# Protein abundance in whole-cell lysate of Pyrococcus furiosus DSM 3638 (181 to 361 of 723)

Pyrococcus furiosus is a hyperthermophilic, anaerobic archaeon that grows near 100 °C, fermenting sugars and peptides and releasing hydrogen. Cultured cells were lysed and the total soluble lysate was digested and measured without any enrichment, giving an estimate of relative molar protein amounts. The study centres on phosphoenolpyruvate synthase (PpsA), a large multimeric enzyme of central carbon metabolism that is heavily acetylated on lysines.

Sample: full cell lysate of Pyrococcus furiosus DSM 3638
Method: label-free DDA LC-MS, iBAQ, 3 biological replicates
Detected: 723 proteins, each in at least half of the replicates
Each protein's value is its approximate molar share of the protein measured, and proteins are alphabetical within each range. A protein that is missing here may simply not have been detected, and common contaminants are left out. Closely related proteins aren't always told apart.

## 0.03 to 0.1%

| Gene | Protein |
| --- | --- |
| adkA | Adenylate kinase |
| alaS | Alanine--tRNA ligase |
| cmr2 | CRISPR system Cmr subunit Cmr2 |
| ef1b | Elongation factor 1-beta |
| eno | Enolase |
| fbp | fructose-1 6-bisphosphatase class v |
| gatE | Glutamyl-tRNA(Gln) amidotransferase subunit E |
| glnA | Glutamine synthetase |
| gltX | Glutamate--tRNA ligase |
| glyA | Serine hydroxymethyltransferase |
| ileS | Isoleucine--tRNA ligase |
| infB | Probable translation initiation factor IF-2 |
| leuD2 | 3-isopropylmalate dehydratase small subunit 2 |
| mbhK | Membrane-bound hydrogenase subunit beta |
| mtaD | 5-methylthioadenosine/S-adenosylhomocysteine deaminase |
| mtnP | S-methyl-5'-thioadenosine phosphorylase |
| nadA | Quinolinate synthase |
| pcn | DNA polymerase sliding clamp |
| pdxS | Pyridoxal 5'-phosphate synthase subunit PdxS |
| pepQ | Xaa-Pro dipeptidase |
| PF0010 | Putative 1-aminocyclopropane-1-carboxylate deaminase |
| PF0038 | metallo-beta-lactamase |
| PF0056 | cupin 2 conserved barrel |
| PF0072 | Uncharacterized protein |
| PF0113 | transcription regulator asnc/lrp ligand binding domain |
| PF0138 | rubrerythrin |
| PF0202 | isopropylmalate dehydrogenase-like domain |
| PF0220 | sugar isomerase (sis) |
| PF0230 | hth arsr-type dna-binding domain |
| PF0250 | Uncharacterized HTH-type transcriptional regulator PF0250 |
| PF0288 | mip18 family-like |
| PF0339 | methyltransferase domain |
| PF0469 | asch domain |
| PF0483 | gins subunit domain a |
| PF0616 | flagellum site-determining protein ylxh/ fe-s cluster assembling factor nbp35 |
| PF0640 | dead/deah box helicase domain |
| PF0726 | domain of unknown function duf302 |
| PF0742 | ferritin/dps protein domain |
| PF0753 | pyruvate ferredoxin oxidoreductase beta subunit c-terminal |
| PF0864 | Uncharacterized HTH-type transcriptional regulator PF0864 |
| PF0963 | atpase aaa-type core |
| PF1025 | Uncharacterized protein |
| PF1041 | type ii/iv secretion system protein |
| PF1055 | pyridoxal-phosphate dependent enzyme |
| PF1060 | zinc finger zpr1-type |
| PF1122 | crispr-associated protein cas7/cst2/devr |
| PF1134 | Putative adenylate kinase |
| PF1136 | restriction endonuclease type iv mrr |
| PF1197 | NAD(P)H:rubredoxin oxidoreductase |
| PF1287 | abc transporter-like |
| PF1340 | protein of unknown function duf257 |
| PF1398 | DUF2110 domain-containing protein |
| PF1455 | protein of unknown function duf3213 |
| PF1471 | AAA+ ATPase domain-containing protein |
| PF1479 | Aliphatic sulfonate oxidoreductase, polyferredoxin-like subunit |
| PF1489 | HEAT repeat domain-containing protein |
| PF1495 | nucleolar gtp-binding protein 1 rossman-fold domain |
| PF1500 | prc-barrel domain |
| PF1502 | cardb domain |
| PF1622 | thil aanh domain |
| PF1641 | enolase n-terminal |
| PF1682 | atp-grasp fold rimk-type |
| PF1796 | 4fe-4s ferredoxin-type iron-sulphur binding domain |
| PF1847 | tip49 c-terminal |
| PF1883 | alpha crystallin/hsp20 domain |
| PF1913 | RNA-binding protein |
| PF1947 | argk protein |
| PF1961 | aldehyde ferredoxin oxidoreductase c-terminal |
| PF2025 | dinitrogenase iron-molybdenum cofactor biosynthesis |
| PF2045 | Uncharacterized protein |
| porD | Pyruvate synthase subunit PorD |
| proS | Proline--tRNA ligase |
| prs | Ribose-phosphate pyrophosphokinase |
| pyrB | Aspartate carbamoyltransferase catalytic subunit |
| pyrG | CTP synthase |
| pyrI | Aspartate carbamoyltransferase regulatory chain |
| Q3HUR2 | ipt domain |
| rfcS | Replication factor C small subunit |
| ribL | FAD synthase |
| rpl14e | Large ribosomal subunit protein eL14 |
| rpl35ae | Large ribosomal subunit protein eL33 |
| rpo1C | DNA-directed RNA polymerase subunit Rpo1C |
| rpo4 | rna polymerase subunit rpb4/rpc9 |
| rrp4 | Exosome complex component Rrp4 |
| rrp41 | Exosome complex component Rrp41 |
| rrp42 | Exosome complex component Rrp42 |
| shyD | Sulfhydrogenase 2 subunit delta |
| speH | S-adenosylmethionine decarboxylase proenzyme |
| thiL | purm-like c-terminal domain |

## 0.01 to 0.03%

| Symbol | Description |
| --- | --- |
| acdBI | Acetate--CoA ligase [ADP-forming] I subunit beta |
| amyA | Alpha-amylase |
| cas6 | CRISPR-associated endoribonuclease Cas6 |
| cobQ | Probable cobyric acid synthase |
| glmS | Glutamine--fructose-6-phosphate aminotransferase [isomerizing] |
| guaB | Inosine-5'-monophosphate dehydrogenase |
| hisI | Histidine biosynthesis bifunctional protein HisIE |
| pelA | Protein pelota homolog |
| PF0037 | Uncharacterized protein |
| PF0057 | peptidase m28 |
| PF0132 | DUF2139 domain-containing protein |
| PF0142 | Plant-type L-asparaginase |
| PF0144 | radical sam |
| PF0165 | haloacid dehalogenase-like hydrolase |
| PF0186 | queuosine biosynthesis protein quec |
| PF0201 | aconitase/3-isopropylmalate dehydratase large subunit alpha/beta/alpha domain |
| PF0219 | 6-pyruvoyl tetrahydropterin synthase/qued family |
| PF0276 | hi0933-like protein |
| PF0316 | TRP-repeat-containing protein |
| PF0341 | Uncharacterized protein |
| PF0342 | heat repeat |
| PF0351 | Uncharacterized protein |
| PF0366 | aaa domain |
| PF0374 | GTP-binding protein |
| PF0380 | parb/sulfiredoxin |
| PF0390 | aconitase x catalytic domain putative |
| PF0418 | atpase aaa-3 |
| PF0485 | aaa domain |
| PF0534 | pyruvate/ketoisovalerate oxidoreductase catalytic domain |
| PF0546 | Uncharacterized protein |
| PF0559 | zinc finger hypf-type |
| PF0589 | nucleotidyl transferase domain |
| PF0642 | crispr-associated protein cas7/cst2/devr |
| PF0643 | Uncharacterized protein |
| PF0670 | abc transporter-like |
| PF0694 | metallo-beta-lactamase |
| PF0747 | peptidase m24 |
| PF0768 | hexapeptide repeat |
| PF0845 | pyruvate flavodoxin/ferredoxin oxidoreductase n-terminal |
| PF0867 | Uncharacterized protein |
| PF0979 | cobalamin adenosyltransferase-like |
| PF0996 | protein of unknown function duf515 |
| PF1042 | rubrerythrin |
| PF1047 | FUN14 family protein |
| PF1109 | cardb domain |
| PF1127 | crispr-associated dxthg protein |
| PF1145 | Iron-sulfur cluster carrier protein |
| PF1172 | tRNA (uracil(54)-C(5))-methyltransferase |
| PF1289 | thif-type nad/fad binding fold |
| PF1385 | uracil-dna glycosylase-like |
| PF1395 | putative phosphate transport regulator |
| PF1544 | Condensin complex subunit 1 C-terminal domain-containing protein |
| PF1548 | Uncharacterized protein |
| PF1576 | protein of unknown function duf1699 |
| PF1577 | protein of unknown function duf530 |
| PF1586 | purm-like c-terminal domain |
| PF1588 | rna methyltransferase tk0422/sfm1 |
| PF1612 | Uncharacterized protein |
| PF1690 | dahp synthetase i/kdsa |
| PF1702 | aminotransferase class i/classii |
| PF1712 | castor act domain |
| PF1760 | nad kinase |
| PF1772 | thiamine pyrophosphate enzyme c-terminal tpp-binding |
| PF1790 | hth arsr-type dna-binding domain |
| PF1829 | hd domain |
| PF1879 | tetratricopeptide repeat |
| PF1925 | af2226-like spout rna methylase fused to thump |
| PF1933 | transport-associated ob type 1 |
| PF1942 | regulator of k+ conductance n-terminal |
| PF2015 | helix-hairpin-helix motif |
| PF2017 | PRC-barrel domain-containing protein |
| PF2023 | resolvase n-terminal catalytic domain |
| PF2051 | hth arsr-type dna-binding domain |
| porA | Pyruvate synthase subunit PorA |
| proC | pyrroline-5-carboxylate reductase dimerisation domain |
| PYRO_15060 | PYRO_15060 aldehyde ferredoxin oxidoreductase c-terminal |
| PYRO_7940 | PYRO_7940 hypothetical protein |
| Q8U3B0 | hypothetical protein |
| rpl1 | Large ribosomal subunit protein uL1 |
| rpl24 | Large ribosomal subunit protein uL24 |
| rpl30 | Large ribosomal subunit protein uL30 |
| rpl4 | Large ribosomal subunit protein uL4 |
| rpo5 | DNA-directed RNA polymerase subunit Rpo5 |
| rps13 | Small ribosomal subunit protein uS13 |
| rps17e | Small ribosomal subunit protein eS17 |
| rps24e | Small ribosomal subunit protein eS24 |
| rtcB | tRNA-splicing ligase RtcB |
| serS | Serine--tRNA ligase |
| spt5 | Transcription elongation factor Spt5 |
| thiM | Hydroxyethylthiazole kinase |
| trmBL2 | Putative HTH-type transcriptional regulator TrmBL2 |
| vorA | Ketoisovalerate oxidoreductase subunit VorA |